**EID2, EP300-interacting inhibitor of differentiation 2, Homo sapiens [Q8N6I1]**

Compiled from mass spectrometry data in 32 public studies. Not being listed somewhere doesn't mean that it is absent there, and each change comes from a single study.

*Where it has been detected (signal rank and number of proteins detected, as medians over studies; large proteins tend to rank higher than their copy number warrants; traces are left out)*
- T-REx-293 cells  #3000 of 8900 (1 study)
- Jurkat cells  #3400 of 7600 (2 studies, 1800 to 5100)
- Panc-1 cells  #3700 of 6600 (5 studies, 2400 to 4400)
- MD55A3 cells  #4100 of 7700 (1 study)
- HEK293 cells  #4800 of 7700 (2 studies, 4300 to 5300)
- HT-29 cells  #4500 of 6800 (1 study)
- Flp-In 293 cells  #4900 of 7700 (1 study)
- RKO cells  #4800 of 7000 (1 study)
- U2OS cells  #5000 of 7400 (1 study)
- lymphoma cell lines  #6400 of 9100 (1 study)
- HCT116 cells  #7500 of 11000 (1 study)

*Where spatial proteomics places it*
- mitochondrion (UniProt gives nucleus)  NCI-H2009 cells

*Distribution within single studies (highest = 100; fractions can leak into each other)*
- HCC1599 cells 100, MDA-MB-468 cells 87, MDA-MB-231 cells 65, HCC1937 cells 60, down to HCC2157 cells 26

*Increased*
- covalent PIN1 inhibitor CL41 vs DMSO, in cultured human cells: 1.5× (n=2)
- covalent PIN1 inhibitor CL71 vs DMSO, in cultured human cells: 1.9× (n=2)
- covalent PIN1 inhibitor CL74 vs DMSO, in cultured human cells: 1.4× (n=2)
- KRAS G13D vs wild-type KRAS expression, in human HEK293 Flp-In T-REx cells with tetracycline-induced KRAS-APEX2 fusion: 1.5× (n=3)
- MFN2-FLAG re-expression vs MFN2 knockout, in human HEK293 cells: 1.8× (n=5)
- MG132 vs DMSO in complete medium, in human HEK293T cells: quantified only in MG132 complete (n=4)
- MLN4924 vs DMSO in complete medium, in human HEK293T cells: quantified only in MLN complete (n=4)
- MG132 vs DMSO in cysteine-free medium, in human HEK293T cells: quantified only in MG132 cys-free (n=4)
- MLN4924 vs DMSO in cysteine-free medium, in human HEK293T cells: quantified only in MLN cys-free (n=4)
- elesclomol with CuCl2 vs vehicle (DMSO), in human HT-1080 fibrosarcoma cells: 1.6× (n=3)
- 8 uM Bortezomib (4 h) vs untreated, proliferative cells, in human IMR90 lung fibroblasts: 2.3× (n=4)
- 8 uM Bortezomib (4 h) vs untreated, senescent cells, in human IMR90 lung fibroblasts: 3.1× (n=4)
- day 1 vs day 0 of neuronal differentiation, in H9 human embryonic stem cells differentiating into induced neurons by NGN2 induction: 1.7× (n=2)
- day 8 vs day 0 of neuronal differentiation, in H9 human embryonic stem cells differentiating into induced neurons by NGN2 induction: 1.4× (n=2)
- 100 nM carfilzomib (4 h) vs DMSO, in human OPM2 multiple myeloma cells: 1.6× (n=3)
- 3 nM carfilzomib (16 h) vs DMSO, in human OPM2 multiple myeloma cells: 2.2× (n=3)
- 10 µM TBBPS vs DMSO (8 days), in in vitro differentiated human SGBS adipocytes: 1.8× (n=4)

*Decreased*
- gefitinib (48 h) vs untreated, both with control siRNA, in human A431 epidermoid carcinoma cells: 1.3× (n=3)
- Torin vs DMSO, in cultured human cells (FamC set): 1.6× (n=4)
- auxin-induced UPF1 depletion (12 h) vs DMSO, in human HCT116 cells with auxin-inducible degron-tagged UPF1: 1.6× (n=3)
- auxin-induced UPF1 depletion (18 h) vs DMSO, in human HCT116 cells with auxin-inducible degron-tagged UPF1: 1.7× (n=5)
- COX6B1 knockout vs wild type, in human HEK293 cells: quantified only in Wild type (n=3)
- ATP5F1B knockout vs wild type, in human HEK293 cells: quantified only in Wild type (n=3)
- doxycycline-induced SPG7 E409Q vs uninduced (DMSO), in human HEK cells with inducible His-tagged SPG7: 4.4× (n=5)
- DMAG-17 (3 days) vs untreated, in proliferative early-passage human IMR90 lung fibroblasts: 1.6× (n=3)
- hydrogen peroxide (2 h, lysed 24 h later) vs untreated, in proliferative early-passage human IMR90 lung fibroblasts: quantified only in untreated (n=3)
- PRLX-93936 (500 nM, 6 h) vs DMSO, in human PANC-1 pancreatic cancer cells: 4.7× (n=2)
- PRLX-93936 (500 nM, 10 h) vs DMSO, in human PANC-1 pancreatic cancer cells: 12× (n=3)

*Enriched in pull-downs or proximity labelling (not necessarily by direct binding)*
- SH-SZT2 pull-down (starved) vs SH-GFP pull-down, in anti-Strep pull-downs from human HEK293 Flp-In T-REx cells inducibly expressing SH-tagged bait: quantified only in SZT2 starved (n=6)